## Directed maturation versus serum-free culture in human cardiac organoids: proteome changes

Cardiac organoids made from human pluripotent stem cells were either kept on a standard serum-free protocol or switched to a directed maturation protocol. The maturation protocol adds MK8722, a pan-AMPK activator, and DY131, an agonist of the estrogen-related receptors beta and gamma, to mimic the metabolic shift the heart undergoes after birth. Whole organoids were compared.

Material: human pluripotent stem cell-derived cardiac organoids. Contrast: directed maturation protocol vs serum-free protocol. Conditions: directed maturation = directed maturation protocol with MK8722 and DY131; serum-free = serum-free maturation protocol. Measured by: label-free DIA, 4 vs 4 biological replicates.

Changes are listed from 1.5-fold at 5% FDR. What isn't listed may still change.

Of 3671 proteins compared, 55 were higher and 19 lower in “directed maturation” than in “serum-free”.

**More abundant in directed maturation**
DMAC2L; 9x, q=0.001
ATP1A3; 2.5x, q=0.0007
TRH; 2.5x, q=0.0007
CKMT2; 2.3x, q=0.001
GPAT3; 2.1x, q=0.006
ADHFE1; 2.1x, q=0.004
COA6; 2x, q=0.0009
NDUFV3; 2x, q=0.001
CKMT1A; 2x, q=0.0006
CAST; 1.9x, q=0.0007
HDHD3; 1.9x, q=0.003
COX6B1; 1.8x, q=0.0007
TRIAP1; 1.8x, q=0.001
MDH1; 1.8x, q=0.02
NDUFS4; 1.8x, q=0.0007
MIX23; 1.8x, q=0.001
GNG7; 1.8x, q=0.0001
SNCA; 1.8x, q=0.02
SMIM20; 1.8x, q=0.001
FABP3; 1.8x, q=0.001
ACAD10; 1.8x, q=0.005
FN3K; 1.7x, q=0.02
GOT1; 1.7x, q=0.03
COX17; 1.7x, q=0.0007
ARMC1; 1.7x, q=0.002
ATP5IF1; 1.7x, q=0.002
CYCS; 1.7x, q=0.01
AK2; 1.7x, q=0.002
PGAM2; 1.7x, q=0.003
VWA1; 1.7x, q=0.01
FAM136A; 1.7x, q=0.01
MAVS; 1.7x, q=0.0007
TIMM8B; 1.7x, q=0.001
RIDA; 1.6x, q=0.0008
TIMM13; 1.6x, q=0.002
DTNA; 1.6x, q=0.03
CHCHD1; 1.6x, q=0.001
TMEM126B; 1.6x, q=0.0006
PDK2; 1.6x, q=0.004
GPI; 1.6x, q=0.03
TOM1; 1.6x, q=0.001
NDUFA4; 1.6x, q=0.0007
FXN; 1.6x, q=0.04
COA7; 1.6x, q=0.002
RNASEH2A; 1.6x, q=0.004
NDUFA3; 1.6x, q=0.0006
FUNDC2; 1.6x, q=0.0008
STMN1; 1.5x, q=0.002
CKM; 1.5x, q=0.01
MTFR1L; 1.5x, q=0.001
CEND1; 1.5x, q=0.01
NDUFS5; 1.5x, q=0.001
NACA; 1.5x, q=0.02
SUOX; 1.5x, q=0.05
CSTB; 1.5x, q=0.04

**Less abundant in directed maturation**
PCBP4; 3.7x, q=0.03
CCN1; 3.1x, q=0.03
ITGA1; 3.1x, q=0.02
HAPLN1; 2.1x, q=0.002
DCN; 2x, q=0.005
CASQ2; 1.9x, q=0.0006
TFPI2; 1.8x, q=0.01
NGFR; 1.8x, q=0.002
EDIL3; 1.7x, q=0.0003
FLT1; 1.7x, q=0.001
EPHA2; 1.7x, q=0.004
TGFB2; 1.7x, q=0.04
CCN2; 1.7x, q=0.002
FN1; 1.7x, q=0.01
BGN; 1.6x, q=0.0007
NRAP; 1.6x, q=0.005
ANO6; 1.6x, q=0.008
MDN1; 1.5x, q=0.01
ANKRD1; 1.5x, q=0.03

Mitochondrial energy metabolism dominates the increases: respiratory chain subunits (NDUFV3, NDUFS4, COX6B1, cytochrome c), the mitochondrial creatine kinases CKMT2 and CKMT1A, the heart fatty acid-binding protein FABP3 and the malate–aspartate shuttle enzymes MDH1 and GOT1. Many of the decreases are extracellular matrix and growth factor proteins made by stromal cells, such as decorin, biglycan, fibronectin, CCN1, CCN2 and TGFB2. Part of the difference may therefore reflect a change in the balance of fibroblasts and cardiomyocytes as well as changes within cells.